== Homo sapiens CES1, Liver carboxylesterase 1 (entries 1 to 220 of 440) ==

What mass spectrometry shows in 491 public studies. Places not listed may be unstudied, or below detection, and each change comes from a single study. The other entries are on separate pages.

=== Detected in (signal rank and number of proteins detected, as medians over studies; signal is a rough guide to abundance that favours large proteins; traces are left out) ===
primary hepatocytes	#3 of 4900 (3 studies, 2 to 9)
hepatocytes	#3 of 3500 (7 studies, 2 to 10)
HepaRG cells	#3 of 2200 (3 studies, 1 to 7)
liver	#9 of 4700 (21 studies, middle half 7 to 22)
hepatocyte spheroids	#9 of 3200 (3 studies, 9 to 12)
Huh1 cells	#19 of 5900 (2 studies, 17 to 21)
liver spheroids	#20 of 3700 (2 studies, 5 to 34)
HCCLM3 cells	#44 of 5800 (1 study)
3D bone model	#42 of 3300 (1 study)
H1944 cells	#43 of 2700 (1 study)
liver microtissues	#31 of 1300 (1 study)
visceral adipose tissue	#48 of 2300 (3 studies, 44 to 120)
BT-20 cells	#80 of 6000 (2 studies, 47 to 110)
NCI-H838 cells	#61 of 3100 (1 study)
urothelial tumor cells	#70 of 3700 (1 study)
Ewing sarcoma xenograft tumors (Homo sapiens with Mus musculus)	#97 of 5600 (1 study)
HepAD38 cells	#89 of 4400 (1 study)
urothelial tumoroids	#84 of 3800 (1 study)
metastatic pancreatic ductal adenocarcinoma tumor	#120 of 7000 (1 study)
liver metastasis	#120 of 7000 (1 study)
monocytes (Homo sapiens with Zika virus)	#76 of 2800 (1 study)
subcutaneous adipose tissue	#81 of 3100 (4 studies, 48 to 110)
monocytes	#79 of 2900 (4 studies, 25 to 230)
nasal epithelium ALI culture	#100 of 4300 (1 study)
A673 cells	#120 of 6300 (1 study)
olfactory mucosa	#93 of 3300 (1 study)
nasal epithelium ALI culture (Homo sapiens with Severe acute respiratory syndrome coronavirus 2)	#110 of 4300 (1 study)
AML cells	#140 of 6000 (3 studies, 120 to 2800)
OCI-AML2 cells	#130 of 5200 (2 studies, 120 to 140)
THP-1 macrophages (Homo sapiens with Vaccinia virus)	#160 of 7200 (1 study)
lymph node perfusate	#81 of 1500 (1 study)
THP-1 cells (Homo sapiens with Semliki Forest virus)	#150 of 4900 (1 study)
air-liquid interface bronchial epithelial cultures (Homo sapiens with Rhinovirus C)	#100 of 1900 (1 study)
thoracic aorta	#200 of 6800 (1 study)
monocyte-derived macrophages	#150 of 3900 (10 studies, middle half 120 to 250)
adipocytes	#150 of 3700 (2 studies, 77 to 220)
OCI-AML3 cells	#170 of 4300 (3 studies, 89 to 340)
lung	#140 of 3100 (11 studies, middle half 130 to 530)
iris	#140 of 2800 (1 study)
OCI cells	#150 of 2900 (1 study)
THP-1 cells	#190 of 4600 (18 studies, middle half 96 to 320)
Mono-Mac-6 cells	#210 of 6000 (1 study)
bile	#130 of 2000 (2 studies, 92 to 160)
U937 cells	#210 of 5400 (6 studies, 180 to 1700)
SIG-M5 cells	#220 of 5800 (1 study)
small airway	#160 of 2600 (1 study)
PL-21 cells	#240 of 5700 (1 study)
SNU-475 cells	#110 of 1000 (1 study)
PLB-985 cells	#260 of 5900 (1 study)
HepG2 cells	#280 of 6200 (19 studies, middle half 96 to 490)
EOL-1 cells	#290 of 5900 (1 study)
upper respiratory tract swabs (Homo sapiens with Severe acute respiratory syndrome coronavirus 2)	#140 of 1200 (1 study)
U1 cells (Homo sapiens with Human immunodeficiency virus 1)	#320 of 6400 (1 study)
monocyte-derived mature dendritic cells (Homo sapiens with Human alphaherpesvirus 2)	#260 of 3900 (1 study)
myospheres	#210 of 2500 (1 study)
ML-2 cells	#330 of 5800 (1 study)
hepatic stellate cells	#360 of 6400 (1 study)
monocyte-derived mature dendritic cells (Homo sapiens with Human alphaherpesvirus 1)	#280 of 3900 (1 study)
mature scar	#170 of 1400 (1 study)
lens	#140 of 880 (2 studies, 130 to 150)
brown adipocytes	#270 of 3100 (1 study)
prostate	#250 of 2500 (2 studies, 150 to 360)
synovial membrane	#430 of 7000 (1 study)
SKM-1 cells	#400 of 6000 (1 study)
bile duct	#280 of 2800 (2 studies, 89 to 470)
mammary gland	#160 of 950 (1 study)
breast	#350 of 4200 (4 studies, 240 to 1100)
honeycomb cyst airway	#320 of 3500 (1 study)
mature monocyte-derived dendritic cells (Homo sapiens with human herpesvirus 2)	#340 of 3800 (1 study)
fibroblastic foci	#250 of 2000 (2 studies, 200 to 310)
monocyte-derived mature dendritic cells	#360 of 3900 (1 study)
THP-1 macrophages	#360 of 4000 (10 studies, middle half 250 to 470)
liver perfusate	#75 of 170 (1 study)
MM6 cells	#480 of 5900 (1 study)
CD34+ hematopoietic stem/progenitor cells	#530 of 7000 (1 study)
seminal vesicle	#270 of 1800 (1 study)
colon submucosa/wall	#350 of 3000 (1 study)
left atrium	#470 of 5300 (1 study)
circulating osteoprogenitor cells	#350 of 2900 (1 study)
valve interstitial cells	#570 of 7600 (1 study)
A549 cells (Homo sapiens with Human adenovirus C serotype 5)	#500 of 5600 (1 study)
meninges	#350 of 2800 (2 studies, 61 to 640)
intermediate monocytes	#440 of 4100 (1 study)
metastatic tumor	#320 of 2100 (1 study)
temporal artery	#460 of 4200 (1 study)
infrarenal aorta	#340 of 2300 (1 study)
peripheral blood mononuclear cells	#570 of 5900 (5 studies, 83 to 2400)
aortic valve	#460 of 3800 (1 study)
soleus muscle	#570 of 5800 (1 study)
urinary bladder	#520 of 4600 (1 study)
mature monocyte-derived dendritic cells	#480 of 3800 (1 study)
lung alveoli	#320 of 1700 (1 study)
skull bone marrow	#520 of 4300 (1 study)
appendix	#350 of 2000 (1 study)
mitral valve	#340 of 1900 (2 studies, 180 to 510)
MOLM-13 cells	#620 of 5800 (3 studies, 160 to 1500)
bronchoalveolar lavage fluid	#350 of 1800 (5 studies, 170 to 600)
cancer-associated fibroblasts	#690 of 6700 (2 studies, 290 to 1100)
pericytes (Homo sapiens with Severe acute respiratory syndrome coronavirus 2)	#750 of 6500 (1 study)
tumor-associated macrophages	#640 of 4700 (2 studies, 160 to 1100)
C3A cells	#570 of 3400 (1 study)
mature monocyte-derived dendritic cells (Homo sapiens with human herpesvirus 1)	#600 of 3800 (1 study)
carotid artery	#460 of 2200 (1 study)
THP-1 cells (Homo sapiens with Mycobacterium marinum)	#540 of 3100 (1 study)
MV4-11 cells	#800 of 6300 (6 studies, 270 to 1700)
right atrium	#740 of 5200 (2 studies, 490 to 980)
Huh7 cells (Homo sapiens with Severe acute respiratory syndrome coronavirus 2)	#660 of 4200 (1 study)
esophagus	#600 of 3400 (5 studies, 340 to 3100)
alveoli	#380 of 1400 (1 study)
pericytes	#840 of 6500 (1 study)
colorectal cancer organoids	#830 of 6200 (1 study)
uterosacral ligament	#310 of 870 (1 study)
lung tumor	#720 of 4700 (5 studies, 200 to 2000)
Caco-2 cells	#740 of 4900 (6 studies, 41 to 2800)
Caco-2 cells (Homo sapiens with Severe acute respiratory syndrome coronavirus 2)	#750 of 5100 (4 studies, 360 to 1100)
saliva	#290 of 740 (7 studies, 120 to 680)
pancreatic tumor	#1000 of 8200 (2 studies, 500 to 1500)
occipital artery	#720 of 4200 (1 study)
lung airway cells	#430 of 1500 (1 study)
anus	#570 of 2600 (1 study)
skull	#780 of 4200 (2 studies, 390 to 1200)
PANC-1 cells	#780 of 4100 (8 studies, middle half 500 to 1100)
colon mucosa	#760 of 3700 (4 studies, 630 to 1500)
epithelium overlying fibroblastic foci	#640 of 2500 (1 study)
nasal mucosa	#810 of 4000 (1 study)
synovial fibroblasts	#990 of 6000 (1 study)
lung adenocarcinoma	#890 of 4800 (2 studies, 620 to 1200)
skin	#770 of 3400 (7 studies, 240 to 1400)
pericytes (Homo sapiens with Human immunodeficiency virus 1 with Severe acute respiratory syndrome coronavirus 2)	#1100 of 6500 (1 study)
sputum	#490 of 1400 (4 studies, 180 to 1300)
vertebra bone marrow	#980 of 5400 (1 study)
peripheral blood leukemia cells	#1000 of 5600 (3 studies, 760 to 1100)
right atrial appendage	#850 of 3900 (1 study)
skeletal muscle myotubes	#790 of 3400 (2 studies, 400 to 1200)
thrombus	#570 of 1800 (2 studies, 330 to 810)
sonicate fluid	#610 of 1900 (2 studies, 510 to 700)
pelvis bone marrow	#1000 of 5500 (1 study)
left ventricle	#1000 of 5000 (5 studies, 650 to 1600)
blood serum	#330 of 520 (1 study)
colon	#950 of 4400 (7 studies, 250 to 2300)
PANC-1 and stellate cell co-culture	#690 of 2200 (1 study)
femoral artery	#900 of 3600 (1 study)
pelvis	#1100 of 5400 (1 study)
testis	#1200 of 5700 (1 study)
tear fluid	#880 of 3100 (3 studies, 860 to 1000)
oral squamous cell carcinoma tissue	#650 of 1700 (1 study)
anterior lens capsule	#1200 of 5500 (1 study)
dermal interstitial fluid	#580 of 1300 (1 study)
Ewing sarcoma cells	#1400 of 7300 (1 study)
nasal secretions	#600 of 1400 (1 study)
heart left ventricle	#1100 of 4300 (4 studies, 910 to 1300)
spleen	#940 of 3200 (1 study)
A549 cells (Homo sapiens with Influenza A virus)	#1600 of 8600 (3 studies, 1500 to 4100)
D283 Med cells	#1700 of 9600 (1 study)
carotid atherosclerotic plaque	#970 of 3000 (2 studies, 200 to 1700)
mural thrombus	#730 of 1700 (1 study)
melanoma	#1400 of 6100 (2 studies)
right ventricle myocardium	#910 of 2600 (1 study)
vertebra	#1300 of 5700 (1 study)
myocardium	#970 of 2800 (1 study)
skeletal muscle fibers	#970 of 2800 (2 studies, 660 to 1300)
A549 cells	#1500 of 6200 (14 studies, middle half 670 to 2000)
AML blasts	#1400 of 5800 (2 studies, 870 to 2000)
mobilized peripheral blood CD34+ cells	#1700 of 8300 (1 study)
macrophages	#1200 of 3600 (2 studies, 190 to 2100)
SNU-387 cells	#1500 of 6300 (2 studies, 1000 to 2100)
peripheral blood AML blasts	#1500 of 5500 (1 study)
MDA-MB-468 cells	#1800 of 8800 (2 studies, 420 to 3300)
alveolar type 2 epithelial cells	#1000 of 2600 (1 study)
NB4 cells	#1400 of 4900 (2 studies, 200 to 2600)
surgical drain fluid	#830 of 1700 (1 study)
pancreas	#1400 of 4500 (5 studies, 170 to 1900)
VL-17A cells	#1600 of 6100 (1 study)
gastric cancer cell lines	#1800 of 7500 (1 study)
bone marrow mesenchymal stromal cells	#1600 of 5800 (1 study)
articular chondrocytes	#1800 of 7200 (1 study)
left ventricle myocardium	#1100 of 2700 (2 studies, 890 to 1400)
pancreatic stroma	#980 of 2000 (1 study)
adrenal medulla	#1100 of 2400 (1 study)
lentoid bodies	#2100 of 8700 (1 study)
colorectal tumor	#1600 of 5100 (4 studies, 980 to 2700)
adrenal gland	#1900 of 6900 (2 studies, 1400 to 2300)
trigeminal ganglion	#1100 of 2300 (1 study)
SGBS preadipocytes	#1200 of 2600 (1 study)
drain fluid	#880 of 1500 (1 study)
exocrine pancreas parenchyma	#1100 of 2500 (1 study)
Calu-3 cells	#2000 of 7400 (1 study)
Huh7 cells (Homo sapiens with MERS coronavirus)	#1900 of 6900 (1 study)
microglia	#2000 of 7200 (1 study)
Huh7 xenograft tumor (Homo sapiens with Mus musculus)	#1600 of 4400 (1 study)
HPNE cells	#1700 of 4900 (1 study)
Huh7 cells	#2100 of 7400 (3 studies, 2100 to 3200)
craniopharyngioma	#1800 of 5300 (1 study)
HFFF-TERT fibroblasts (Homo sapiens with Human betaherpesvirus 5)	#2000 of 6200 (1 study)
exocrine pancreas	#2100 of 6700 (1 study)
interventricular septum	#1900 of 5400 (1 study)
rectal cancer	#1600 of 4000 (1 study)
skin mast cells	#1400 of 2900 (1 study)
iPSC-derived cardiomyocytes	#1800 of 4900 (2 studies, 1600 to 2000)
HCC1937 cells	#1700 of 4100 (1 study)
skeletal muscle	#1800 of 4700 (3 studies, 1600 to 1900)
Merkel cell carcinoma xenograft tumor (Homo sapiens with Mus musculus)	#2700 of 11000 (1 study)
CD4+CCR6+ T cells	#1900 of 5000 (1 study)
jejunal mucosa	#2200 of 6400 (1 study)
pleura	#2000 of 5500 (1 study)
ileum	#1600 of 3500 (1 study)
pancreatic islets	#1900 of 4700 (3 studies, 1600 to 4700)
medulloblastoma tumor	#2500 of 8300 (1 study)
dermal fibroblasts	#2000 of 5300 (6 studies, 1100 to 3000)
cultured adipocytes	#2100 of 6000 (1 study)
Huh7 cells (Homo sapiens with SARS coronavirus)	#2200 of 6500 (1 study)
choroid plexus organoids	#2200 of 6300 (1 study)
thyroid	#1200 of 1900 (1 study)
coronary artery smooth muscle cells	#1800 of 3800 (1 study)
heart	#1900 of 4300 (2 studies, 1800 to 2000)
kidney tubulointerstitium	#2400 of 6800 (1 study)
esophageal epithelium	#1400 of 2500 (1 study)
iPSC-derived retinal pigment epithelium	#2500 of 7600 (1 study)
muscle-tendon tissue	#1600 of 3000 (1 study)
QH cells	#1800 of 3500 (1 study)